Protein content of human iPSC-derived endothelial cells after 21 days of differentiation [1-517 of 6727]

Human induced pluripotent stem cells were differentiated over three weeks into vascular endothelial cells using small molecules and growth factors in adherent culture, without cell sorting. Whole-cell lysates were analysed by label-free data-independent acquisition mass spectrometry. The cultures are mostly, but not entirely, positive for the endothelial markers CD31 and CD144.

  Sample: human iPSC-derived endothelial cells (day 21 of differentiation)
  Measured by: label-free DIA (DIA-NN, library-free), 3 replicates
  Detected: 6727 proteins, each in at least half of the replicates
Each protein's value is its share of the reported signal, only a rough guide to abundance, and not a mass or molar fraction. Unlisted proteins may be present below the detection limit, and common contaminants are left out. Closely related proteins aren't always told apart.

rank	gene_name	abundance (%)
1	POTEF/ACTB/ACTG1/…	6.5
2	VIM	6
3	ACTB/ACTG1	3
4	GAPDH	1.5
5	TUBA4A/TUBA1C	1.2
6	H4C1	1.2
7	ANXA2	1.1
8	H2AC4/H2AC20/H2AC18/…	0.83
9	TUBB	0.82
10	PFN1	0.76
11	TUBB4A/TUBB/TUBB4B/…	0.72
12	TUBA1C	0.67
13	MYH9	0.65
14	PPIA	0.61
15	SERPINH1	0.57
16	FN1	0.54
17	HSPA5	0.51
18	KRT8	0.48
19	THBS1	0.39
20	TAGLN	0.39
21	HNRNPA1	0.39
22	H2BC12/H2BC12L/H2BC4	0.37
23	EEF1A1	0.36
24	HSPA8	0.36
25	HNRNPC	0.35
26	HNRNPA2B1	0.35
27	ENO1	0.33
28	PPIB	0.32
29	ANXA1	0.32
30	FLNA	0.32
31	SNRPE	0.32
32	P4HB	0.31
33	PDIA6	0.31
34	PDIA3	0.31
35	HNRNPK	0.3
36	KRT18	0.3
37	NPM1	0.29
38	HSPB1	0.28
39	FKBP10	0.28
40	ATP5MF	0.26
41	RPS27A	0.25
42	HNRNPD	0.25
43	CTSD	0.25
44	TAGLN2	0.25
45	PKM	0.24
46	SLC25A6	0.24
47	HSP90B1	0.24
48	HSPD1	0.24
49	SNRPD3	0.24
50	ATP5F1B	0.24
51	MDH2	0.23
52	TXNDC5	0.23
53	NEFL/NEFM/VIM/…	0.23
54	RPS9	0.22
55	RPS10	0.22
56	TUBB6	0.21
57	CALR	0.21
58	TPI1	0.21
59	GSTP1	0.21
60	LRRC59	0.21
61	TPM2/TPM4	0.2
62	H2AC21	0.2
63	SLC25A3	0.2
64	CLIC1	0.19
65	CAP1	0.19
66	EEF2	0.18
67	ALDOA	0.18
68	RPL14	0.18
69	RPS16	0.18
70	PRCP	0.18
71	HSP90AB1	0.17
72	RPL23	0.17
73	ACTN1	0.17
74	PGAM2/PGAM1	0.17
75	ACTG1	0.17
76	HSPA9	0.17
77	PGK1	0.17
78	CLTCL1/CLTC	0.16
79	CFL1	0.16
80	CALU	0.16
81	ATP5F1A	0.16
82	HADHA	0.16
83	PHB2	0.16
84	GANAB	0.16
85	RPL7	0.15
86	TUBB2A/TUBB2B	0.15
87	RPL31	0.15
88	RPL18	0.15
89	EEF1G	0.15
90	ANXA5	0.15
91	TPM1	0.15
92	RACK1	0.15
93	VDAC1	0.15
94	RPS18	0.14
95	RPS4X	0.14
96	VCP	0.14
97	FLNB	0.14
98	CYB5R3	0.14
99	VCL	0.14
100	DDOST	0.14
101	COL4A1	0.14
102	HNRNPU	0.13
103	RALA/RALB	0.13
104	CKAP4	0.13
105	MGST3	0.13
106	RPS3	0.13
107	LMNA	0.13
108	RAP1B/RAP1A	0.12
109	RPS6	0.12
110	RPS8	0.12
111	HYOU1	0.12
112	ATP5MG	0.12
113	CAPZA1	0.12
114	RPL10A	0.12
115	ITGB1	0.12
116	SERPINB6	0.12
117	TGM2	0.12
118	CNN2	0.11
119	LGALS1	0.11
120	RAB1A/RAB1B	0.11
121	RPS24	0.11
122	RPL4	0.11
123	CALD1	0.11
124	HSPG2	0.11
125	LDHB	0.11
126	SYNCRIP	0.11
127	SURF4	0.11
128	PRDX2	0.11
129	HNRNPM	0.11
130	RPL12	0.11
131	TUBA3C/TUBA3D/TUBA3E/…	0.11
132	ERP29	0.11
133	RPS23	0.11
134	HNRNPA0	0.11
135	PDIA4	0.11
136	RPLP0	0.11
137	ILF2	0.1
138	NAP1L1	0.1
139	GNAI2	0.1
140	PNP	0.1
141	CLTC	0.1
142	PRDX6	0.1
143	RPS2	0.1
144	IGF2BP1	0.1
145	ACTR2	0.1
146	DDX39A/DDX39B	0.099
147	CANX	0.099
148	RPL5	0.099
149	RPL6	0.098
150	VAT1	0.098
151	RAN	0.097
152	ARF4	0.096
153	RPL11	0.095
154	PRDX1	0.094
155	MSN	0.093
156	UBA1	0.093
157	CORO1C	0.092
158	COL18A1	0.092
159	HNRNPAB	0.091
160	RPL24	0.091
161	PLOD1	0.09
162	LDHA	0.09
163	PTBP1	0.09
164	RPL28	0.09
165	VDAC2	0.09
166	TUBA4B	0.089
167	TUFM	0.089
168	PHB1	0.089
169	DDX39B	0.088
170	RPSA	0.088
171	FLNC	0.087
172	CCT8	0.087
173	HSPE1	0.087
174	COL4A2	0.087
175	PCBP1	0.086
176	RPS19	0.086
177	GSTO1	0.086
178	PLEC	0.085
179	MATR3	0.085
180	PCBP2	0.085
181	SLC3A2	0.085
182	RPS28	0.084
183	RPS5	0.084
184	TMED10	0.084
185	ANXA6	0.083
186	U2AF2	0.083
187	SRP14	0.082
188	ARPC4	0.082
189	CD81	0.081
190	PRDX3	0.08
191	RAB7A	0.08
192	SEC22B	0.08
193	HM13	0.08
194	NONO	0.08
195	ACTN4	0.08
196	AHNAK	0.08
197	CDC42	0.079
198	FSCN1	0.079
199	HNRNPDL	0.079
200	TUBB3	0.079
201	DSTN	0.079
202	PALLD	0.079
203	ATP5PO	0.078
204	RPN1	0.078
205	SPARC	0.077
206	MDH1	0.077
207	CCT3	0.077
208	SLC25A5	0.077
209	ARPC3	0.076
210	STIP1	0.076
211	TPP1	0.076
212	RPL9	0.076
213	MYL12B/MYL12A	0.076
214	RPS13	0.076
215	SUB1	0.075
216	ACTR1A	0.075
217	PDLIM7	0.075
218	GOT2	0.075
219	NCL	0.074
220	ILF3	0.074
221	PRXL2A	0.074
222	TKT	0.074
223	RAC1	0.074
224	SSB	0.073
225	RPL30	0.073
226	FERMT2	0.073
227	RPS26	0.073
228	RSU1	0.072
229	XRCC5	0.072
230	ARF1	0.071
231	SERPINE1	0.071
232	YWHAZ	0.07
233	RPL13	0.07
234	RPL19	0.07
235	CAVIN1	0.07
236	ATP5F1C	0.07
237	MOGS	0.069
238	HNRNPA3	0.069
239	HSPA1L	0.069
240	PDLIM1	0.069
241	TMED2	0.069
242	XRCC6	0.069
243	BSG	0.069
244	TLN1	0.069
245	RPL37A	0.068
246	TXN	0.068
247	LAMP2	0.068
248	GPI	0.068
249	H1-4/H1-3/H1-2	0.068
250	WDR1	0.067
251	COPA	0.067
252	RPS3A	0.067
253	RAB2A/RAB2B	0.067
254	ALYREF	0.067
255	RPL18A	0.066
256	PYGB	0.066
257	CAND1	0.066
258	SEC23A	0.066
259	HP1BP3	0.066
260	PGAM1	0.066
261	HSP90AA1	0.065
262	ZYX	0.065
263	IDH2	0.064
264	RAB35	0.064
265	RO60	0.064
266	TALDO1	0.064
267	TRIM28	0.063
268	RPS7	0.063
269	FAU	0.062
270	GNS	0.062
271	RBMX/RBMXL1	0.062
272	COLGALT1	0.062
273	RPL27A	0.061
274	SLC25A4/SLC25A6	0.061
275	CCT6A	0.061
276	PDLIM5	0.061
277	ACLY	0.061
278	MYADM	0.061
279	HSD17B12	0.061
280	AP2M1	0.061
281	RAB11B	0.06
282	RARS1	0.06
283	RPL13A	0.06
284	SEPTIN7	0.06
285	WARS1	0.06
286	HNRNPF	0.06
287	MYH10	0.06
288	RHOC/RHOA	0.06
289	SEPTIN2	0.06
290	LAMB1	0.06
291	SSR1	0.06
292	SRSF1	0.06
293	H3-7	0.06
294	GLB1	0.06
295	CTSB	0.059
296	DHX9	0.059
297	PLOD3	0.059
298	RPL3	0.059
299	SSR4	0.059
300	CS	0.059
301	PECAM1	0.059
302	RPL7A	0.059
303	GARS1	0.058
304	SF1	0.058
305	SFXN1	0.058
306	TPM3	0.057
307	SARS1	0.057
308	HK1	0.057
309	HNRNPL	0.057
310	TRA2B	0.057
311	CAPZA2	0.056
312	PRDX5	0.056
313	LAMC1	0.056
314	PHGDH	0.056
315	P3H3	0.055
316	VDAC3	0.055
317	EIF4A1	0.055
318	ESYT1	0.054
319	RPN2	0.054
320	SFPQ	0.054
321	EIF5A	0.054
322	PSMC6	0.053
323	RTN4	0.053
324	KPNB1	0.053
325	EIF3A	0.053
326	RPS11	0.053
327	HDLBP	0.052
328	H1-5	0.052
329	RPS14	0.052
330	NANS	0.052
331	RAB5C	0.052
332	DYNC1H1	0.051
333	HSP90AB2P	0.051
334	SORBS2	0.051
335	ANP32B	0.051
336	PRDX4	0.051
337	ATP1B3	0.05
338	MT-CO2	0.05
339	CCT7	0.05
340	GSN	0.05
341	DAZAP1	0.05
342	COTL1	0.05
343	DPYSL3	0.05
344	SND1	0.05
345	SRSF3	0.049
346	CTTN	0.049
347	CCT4	0.049
348	PRMT1	0.049
349	CTNNA1	0.049
350	UFM1	0.049
351	ASNS	0.049
352	IQGAP1	0.048
353	TARDBP	0.048
354	KHSRP	0.048
355	ETFA	0.048
356	HNRNPH1	0.048
357	TARS1	0.048
358	P3H1	0.047
359	DLD	0.047
360	SPTAN1	0.047
361	RRBP1	0.046
362	SSBP1	0.046
363	BLMH	0.046
364	IMMT	0.046
365	PAPSS2	0.046
366	MCAM	0.046
367	HNRNPH3	0.046
368	ACOT7	0.046
369	NUDT21	0.046
370	FABP5	0.046
371	PEBP1	0.046
372	CYC1	0.045
373	MVP	0.045
374	PPP2R1A	0.045
375	LCP1/PLS3	0.045
376	LASP1	0.044
377	RPS17	0.044
378	DHX15	0.044
379	NME1	0.044
380	RPL23A	0.044
381	ARL6IP5	0.044
382	APMAP	0.044
383	RPS27/RPS27L	0.044
384	SF3B3	0.044
385	PSMD2	0.044
386	NME2P1/NME2	0.044
387	MACROH2A1	0.044
388	SEPTIN11	0.043
389	ARPC2	0.043
390	MYO1C	0.043
391	BGN	0.043
392	HSD17B4	0.043
393	PRPF8	0.043
394	GDI2	0.043
395	TMED9	0.042
396	CAPN2	0.042
397	LAMP1	0.042
398	RPL15	0.042
399	RPLP1	0.042
400	RBM3	0.042
401	ILK	0.042
402	PPP1CC/PPP1CA/PPP1CB	0.042
403	SNRPB	0.042
404	MYDGF	0.042
405	APRT	0.042
406	CNN3	0.042
407	SET	0.042
408	PA2G4	0.042
409	TCP1	0.041
410	ACTR3	0.041
411	PSMA4	0.041
412	RDH11	0.041
413	RPS15A	0.041
414	RAB10	0.041
415	HSD17B10	0.041
416	UFD1	0.041
417	FUBP1	0.041
418	FLT1	0.041
419	C1QBP	0.04
420	ECE1	0.04
421	RALY	0.04
422	OGDH	0.04
423	USP9X	0.04
424	PSMD1	0.04
425	SRSF2	0.04
426	PPP2CB/PPP2CA	0.04
427	SFXN3	0.039
428	NACA	0.039
429	RPL26/RPL26L1	0.039
430	ATP2A2	0.039
431	USP14	0.039
432	SOD1	0.039
433	PSMD11	0.038
434	HSPA4	0.038
435	CCT5	0.038
436	NSDHL	0.038
437	PSMC3	0.038
438	SSR3	0.038
439	GLUD1	0.038
440	RPS12	0.038
441	RPL17	0.038
442	RAB6A	0.038
443	SNRNP70	0.038
444	IQGAP2	0.038
445	PSMA2	0.038
446	NOP56	0.037
447	PDHA1	0.037
448	PARK7	0.037
449	H1-0	0.037
450	RCC2	0.037
451	CCT2	0.037
452	UQCRC2	0.037
453	NES	0.037
454	H2BC20P/H2BC19P	0.037
455	ERGIC1	0.037
456	HSPA6	0.037
457	NARS1	0.036
458	ALDH2	0.036
459	FKBP1A	0.036
460	LMAN1	0.036
461	HNRNPR	0.036
462	TSPO	0.036
463	MAP4	0.036
464	HACD3	0.036
465	CLIC4	0.036
466	PFKP	0.036
467	ERO1A	0.036
468	DDX3X/DDX3Y	0.036
469	HNRNPH2	0.036
470	G3BP1	0.035
471	BCAT1	0.035
472	PSMA6	0.035
473	DDX5	0.035
474	DDX1	0.035
475	DDX21	0.035
476	PRKCSH	0.035
477	TMX3	0.035
478	TMEM109	0.035
479	RPL22	0.035
480	SEC31A	0.035
481	RPL32	0.035
482	RNH1	0.034
483	PLS3	0.034
484	HTRA1	0.034
485	COPB1	0.034
486	STT3A	0.034
487	PCYOX1	0.034
488	ITGAV	0.034
489	COMT	0.034
490	SRSF9	0.034
491	AP2A1	0.034
492	MYOF	0.034
493	FKBP2	0.034
494	MARS1	0.034
495	ACAA1	0.034
496	GNB2	0.033
497	IKBIP	0.033
498	PDHB	0.033
499	PON2	0.033
500	ATP1A1	0.033
501	HADHB	0.033
502	ACO2	0.033
503	HADH	0.033
504	DDX17	0.033
505	IGF2BP3	0.033
506	ST13	0.033
507	SEC24D	0.033
508	EIF4G2	0.033
509	PSMC5	0.033
510	HEXA	0.033
511	RPS25	0.033
512	NT5E	0.033
513	MTCH2	0.032
514	SEC61A1	0.032
515	EIF4A3	0.032
516	ALDH18A1	0.032
517	ACOT9	0.032

Vimentin, annexin A2, fibronectin, thrombospondin-1 and ER folding chaperones such as SERPINH1 (HSP47) and protein disulfide-isomerases rank highly, typical of matrix-producing adherent mesoderm-derived cells. Keratins 8 and 18 and transgelin are also prominent. The culture is not sorted, so some of this signal may come from non-endothelial cells.